NCU10518 General stress response protein Whi2 in Neurospora crassa

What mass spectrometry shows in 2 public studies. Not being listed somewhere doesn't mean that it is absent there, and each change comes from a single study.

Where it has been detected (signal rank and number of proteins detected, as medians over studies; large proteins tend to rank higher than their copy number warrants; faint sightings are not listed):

* conidia | #2100 of 3600 (1 study)
* cultured cells | #1900 of 2800 (1 study)
* mycelium | #2200 of 3600 (1 study)